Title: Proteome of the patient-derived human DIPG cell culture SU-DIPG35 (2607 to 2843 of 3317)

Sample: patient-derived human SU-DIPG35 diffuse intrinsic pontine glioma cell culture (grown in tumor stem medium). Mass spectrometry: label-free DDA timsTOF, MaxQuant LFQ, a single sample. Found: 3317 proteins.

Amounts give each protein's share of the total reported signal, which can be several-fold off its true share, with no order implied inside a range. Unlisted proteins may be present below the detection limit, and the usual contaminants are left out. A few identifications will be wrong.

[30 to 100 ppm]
ABHD11 – sn-1-specific diacylglycerol lipase ABHD11
ACAA2 – 3-ketoacyl-CoA thiolase, mitochondrial
ADCY2 – Adenylate cyclase type 2
AGL – Glycogen debranching enzyme
AGO2 – Protein argonaute-2
AIP – AH receptor-interacting protein
AKT1 – RAC-alpha serine/threonine-protein kinase
ALG5 – Dolichyl-phosphate beta-glucosyltransferase
ANGPTL2 – Angiopoietin-related protein 2
ANKRD17 – Ankyrin repeat domain-containing protein 17
ARAP1 – Arf-GAP with Rho-GAP domain, ANK repeat and PH domain-containing protein 1
ARMC10 – Armadillo repeat-containing protein 10
ASCC3 – Activating signal cointegrator 1 complex subunit 3
ASNS – Asparagine synthetase [glutamine-hydrolyzing]
ATAD1 – Outer mitochondrial transmembrane helix translocase
ATG4B – Cysteine protease ATG4B
ATL2 – Atlastin-2
ATP6AP1 – V-type proton ATPase subunit S1
ATP6V1C1 – V-type proton ATPase subunit C 1
BRD2 – Bromodomain-containing protein 2
C1orf198 – Uncharacterized protein C1orf198
CC2D1A – Coiled-coil and C2 domain-containing protein 1A
CCDC22 – Coiled-coil domain-containing protein 22
CCDC25 – Coiled-coil domain-containing protein 25
CDIPT – CDP-diacylglycerol--inositol 3-phosphatidyltransferase
CERT1 – Ceramide transfer protein
CHCHD2/CHCHD2P9 – Coiled-coil-helix-coiled-coil-helix domain-containing protein 2
CHD1L – Chromodomain-helicase-DNA-binding protein 1-like
CHMP1A – Charged multivesicular body protein 1a
CLASP1 – CLIP-associating protein 1
CLCN6 – H(+)/Cl(-) exchange transporter 6
CLN6 – Ceroid-lipofuscinosis neuronal protein 6
CLPX – ATP-dependent clpX-like chaperone, mitochondrial
CNOT2 – CCR4-NOT transcription complex subunit 2
CNOT3 – CCR4-NOT transcription complex subunit 3
COL4A2 – Collagen alpha-2(IV) chain
COLGALT2 – Procollagen galactosyltransferase 2
COQ5 – 2-methoxy-6-polyprenyl-1,4-benzoquinol methylase, mitochondrial
CREBBP – CREB-binding protein
CRYZ – Quinone oxidoreductase
CSNK1E/CSNK1D – Casein kinase I isoform epsilon
CSRP1 – Cysteine and glycine-rich protein 1
CSRP2 – Cysteine and glycine-rich protein 2
CTNNA2 – Catenin alpha-2
CUL2 – Cullin-2
DCHS1 – Protocadherin-16
DCPS – m7GpppX diphosphatase
DCUN1D5 – DCN1-like protein 5
DDAH1 – N(G),N(G)-dimethylarginine dimethylaminohydrolase 1
DHTKD1 – 2-oxoadipate dehydrogenase complex component E1
DIABLO – Diablo IAP-binding mitochondrial protein
DLGAP4 – Disks large-associated protein 4
DNTTIP2 – Deoxynucleotidyltransferase terminal-interacting protein 2
DPY19L1 – Protein C-mannosyl-transferase DPY19L1
DUSP12 – Dual specificity protein phosphatase 12
DUSP3 – Dual specificity protein phosphatase 3
DYRK1A – Dual specificity tyrosine-phosphorylation-regulated kinase 1A
EFL1 – Elongation factor-like GTPase 1
EHMT2 – Histone-lysine N-methyltransferase EHMT2
ENDOG – Endonuclease G, mitochondrial
EP400 – E1A-binding protein p400
FAM114A1 – Protein NOXP20
FAM50A – Protein FAM50A
FKBP5 – Peptidyl-prolyl cis-trans isomerase FKBP5
FRYL – Protein furry homolog-like
FUCA1 – Tissue alpha-L-fucosidase
GEMIN5 – Gem-associated protein 5
GFM2 – Ribosome-releasing factor 2, mitochondrial
GHITM – Growth hormone-inducible transmembrane protein
GIGYF2 – GRB10-interacting GYF protein 2
GIT1 – ARF GTPase-activating protein GIT1
GLE1 – mRNA export factor GLE1
GLMP – Glycosylated lysosomal membrane protein
HAX1 – HCLS1-associated protein X-1
HINT3 – Adenosine 5'-monophosphoramidase HINT3
HIP1R – Huntingtin-interacting protein 1-related protein
IKBIP – Inhibitor of nuclear factor kappa-B kinase-interacting protein
IMP3 – U3 small nucleolar ribonucleoprotein protein IMP3
INTS14 – Integrator complex subunit 14
IQSEC1 – IQ motif and SEC7 domain-containing protein 1
IRGQ – Immunity-related GTPase family Q protein
ISY1 – Pre-mRNA-splicing factor ISY1 homolog
ITFG1 – T-cell immunomodulatory protein
ITGA6 – Integrin alpha-6
ITPR2 – Inositol 1,4,5-trisphosphate-gated calcium channel ITPR2
JAM2 – Junctional adhesion molecule B
KCNAB2 – Voltage-gated potassium channel subunit beta-2
KIDINS220 – Kinase D-interacting substrate of 220 kDa
KIF13B – Kinesin-like protein KIF13B
LAMP5 – Lysosome-associated membrane glycoprotein 5
LMAN2L – VIP36-like protein
LPGAT1 – Acyl-CoA:lysophosphatidylglycerol acyltransferase 1
LSM14A – Protein LSM14 homolog A
LTN1 – E3 ubiquitin-protein ligase listerin
MAK16 – Protein MAK16 homolog
MAP1S – Microtubule-associated protein 1S
MAPK14 – Mitogen-activated protein kinase 14
MCAM – Cell surface glycoprotein MUC18
MECP2 – Methyl-CpG-binding protein 2
MED1 – Mediator of RNA polymerase II transcription subunit 1
METTL13 – eEF1A lysine and N-terminal methyltransferase
MFN1 – Mitofusin-1
MMAB – Corrinoid adenosyltransferase MMAB
MPHOSPH10 – U3 small nucleolar ribonucleoprotein protein MPP10
MRC2 – C-type mannose receptor 2
MRFAP1/MRFAP1L1 – MORF4 family-associated protein 1
MRPL33 – Large ribosomal subunit protein bL33m
MRPL35 – Large ribosomal subunit protein bL35m
MRPS24 – Small ribosomal subunit protein uS3m
MRRF – Ribosome-recycling factor, mitochondrial
MSTO1 – Protein misato homolog 1
MTAP – S-methyl-5'-thioadenosine phosphorylase
MTFP1 – Mitochondrial fission process protein 1
MTHFD1L – Monofunctional C1-tetrahydrofolate synthase, mitochondrial
NCAPG – Condensin complex subunit 3
NCK1 – SH2/SH3 adapter protein NCK1
NDUFAB1 – Acyl carrier protein, mitochondrial
NDUFB1 – NADH dehydrogenase [ubiquinone] 1 beta subcomplex subunit 1
NEMF – Ribosome quality control complex subunit NEMF
NIBAN2 – Protein Niban 2
OGFOD3 – 2-oxoglutarate and iron-dependent oxygenase domain-containing protein 3
OGT – UDP-N-acetylglucosamine--peptide N-acetylglucosaminyltransferase 110 kDa subunit
OSBPL9 – Oxysterol-binding protein-related protein 9
PACSIN2 – Protein kinase C and casein kinase substrate in neurons protein 2
PALS2 – Protein PALS2
PANX1 – Pannexin-1
PBDC1 – Protein PBDC1
PHF14 – PHD finger protein 14
PHIP – PH-interacting protein
PITHD1 – PITH domain-containing protein 1
PLCB3 – 1-phosphatidylinositol 4,5-bisphosphate phosphodiesterase beta-3
POMGNT2 – Protein O-linked-mannose beta-1,4-N-acetylglucosaminyltransferase 2
PPP1R2/PPP1R2B – Protein phosphatase inhibitor 2
PPP1R8 – Nuclear inhibitor of protein phosphatase 1
PPT2 – Lysosomal thioesterase PPT2
PREB – Guanine nucleotide-exchange factor SEC12
PRPF38B – Pre-mRNA-splicing factor 38B
PSMB6 – Proteasome subunit beta type-6
PTGR2 – Prostaglandin reductase 2
PTPRF – Receptor-type tyrosine-protein phosphatase F
PYM1 – Partner of Y14 and mago
RAB4B – Ras-related protein Rab-4B
RAI14 – Ankycorbin
RAP2B – Ras-related protein Rap-2b
RBM26 – RNA-binding protein 26
REEP6 – Receptor expression-enhancing protein 6
RFC2 – Replication factor C subunit 2
RHOG – Rho-related GTP-binding protein RhoG
RPAP1 – RNA polymerase II-associated protein 1
RPP30 – Ribonuclease P protein subunit p30
RPRD1A – Regulation of nuclear pre-mRNA domain-containing protein 1A
RPS6KA3 – Ribosomal protein S6 kinase alpha-3
RRP1B – Ribosomal RNA processing protein 1 homolog B
RSU1 – Ras suppressor protein 1
S100A4 – Protein S100-A4
SIN3A – Paired amphipathic helix protein Sin3a
SKP1 – S-phase kinase-associated protein 1
SLC39A7 – Zinc transporter SLC39A7
SMARCC1 – SWI/SNF complex subunit SMARCC1
SREK1 – Splicing regulatory glutamine/lysine-rich protein 1
SRPK2 – SRSF protein kinase 2
SULT1A1/SULT1A2 – Sulfotransferase 1A1
SURF1 – Surfeit locus protein 1
TATDN3 – Deoxyribonuclease TATDN3
THOC5 – THO complex subunit 5
TM7SF2 – Delta(14)-sterol reductase TM7SF2
TMEM263 – Transmembrane protein 263
TNIK – TRAF2 and NCK-interacting protein kinase
TOMM7 – Mitochondrial import receptor subunit TOM7 homolog
TUBGCP3 – Gamma-tubulin complex component 3
UBA5 – Ubiquitin-like modifier-activating enzyme 5
UBQLN1 – Ubiquilin-1
UNC45A – Protein unc-45 homolog A
VPS13A – Intermembrane lipid transfer protein VPS13A
VPS41 – Vacuolar protein sorting-associated protein 41 homolog
VRK1 – Serine/threonine-protein kinase VRK1
WDR26 – WD repeat-containing protein 26
WDR75 – WD repeat-containing protein 75
WIZ – Protein Wiz
YBX3 – Y-box-binding protein 3
ZBTB20 – Zinc finger and BTB domain-containing protein 20
ZC3H4 – Zinc finger CCCH domain-containing protein 4
ZNF579 – Zinc finger protein 579

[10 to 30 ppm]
ACAD10 – Acyl-CoA dehydrogenase family member 10
ALG1 – Chitobiosyldiphosphodolichol beta-mannosyltransferase
ARID2 – AT-rich interactive domain-containing protein 2
ARPIN – Arpin
ATP6V0A1 – V-type proton ATPase 116 kDa subunit a 1
BYSL – Bystin
CAND2 – Cullin-associated NEDD8-dissociated protein 2
CD44 – CD44 antigen
CHD7 – Chromodomain-helicase-DNA-binding protein 7
CNOT7 – CCR4-NOT transcription complex subunit 7
COMMD9 – COMM domain-containing protein 9
DENND4C – DENN domain-containing protein 4C
DUSP23 – Dual specificity protein phosphatase 23
EIF1/EIF1B – Eukaryotic translation initiation factor 1
ELP1 – Elongator complex protein 1
EXOSC4 – Exosome complex component RRP41
FMC1 – Protein FMC1 homolog
GALNT7 – N-acetylgalactosaminyltransferase 7
GLCCI1 – Glucocorticoid-induced transcript 1 protein
GMPPA – Mannose-1-phosphate guanylyltransferase regulatory subunit alpha
GTF3C3 – General transcription factor 3C polypeptide 3
LAMB2 – Laminin subunit beta-2
MIX23 – Protein MIX23
NAB2 – NGFI-A-binding protein 2
NEDD4L – E3 ubiquitin-protein ligase NEDD4-like
NOL10 – Nucleolar protein 10
NOP9 – Nucleolar protein 9
OARD1 – ADP-ribose glycohydrolase OARD1
PBX1 – Pre-B-cell leukemia transcription factor 1
PCCB – Propionyl-CoA carboxylase beta chain, mitochondrial
PKN1 – Serine/threonine-protein kinase N1
PNPLA6 – Patatin-like phospholipase domain-containing protein 6
POLR1C – DNA-directed RNA polymerases I and III subunit RPAC1
PTK2 – Focal adhesion kinase 1
PUM2 – Pumilio homolog 2
RBM28 – RNA-binding protein 28
RFX3 – Transcription factor RFX3
SALL1 – Sal-like protein 1
SLC25A15 – Mitochondrial ornithine transporter 1
SORT1 – Sortilin
SPR – Sepiapterin reductase
STRN4 – Striatin-4
STX18 – Syntaxin-18
THOC2 – THO complex subunit 2
TXNIP – Thioredoxin-interacting protein
UAP1 – UDP-N-acetylhexosamine pyrophosphorylase
UBE2A – Ubiquitin-conjugating enzyme E2 A
UBLCP1 – Ubiquitin-like domain-containing CTD phosphatase 1
UCHL3 – Ubiquitin carboxyl-terminal hydrolase isozyme L3
USP19 – Ubiquitin carboxyl-terminal hydrolase 19
UTP4 – U3 small nucleolar RNA-associated protein 4 homolog
VANGL2 – Vang-like protein 2
VPS33B – Vacuolar protein sorting-associated protein 33B
WDR46 – WD repeat-containing protein 46